== Fjoh_4541, Allergen V5/Tpx-1 family protein, Flavobacterium johnsoniae [A5FB75] ==

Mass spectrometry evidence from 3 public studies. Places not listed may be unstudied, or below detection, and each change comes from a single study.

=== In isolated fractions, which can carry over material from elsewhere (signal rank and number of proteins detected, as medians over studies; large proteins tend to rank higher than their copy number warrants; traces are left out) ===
- cultured cells, culture medium | #55 of 1200 (1 study)

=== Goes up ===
- lolB1 deletion vs wild type, in outer membrane fraction of Flavobacterium johnsoniae UW101 grown in CYE medium: 2.7× (n=5)
- BamA depletion (aTC removed 6 h) vs BamA induced (with aTC), in membranes of Flavobacterium johnsoniae UW101 bamA depletion strain grown in CYE medium: 1.9× (n=3)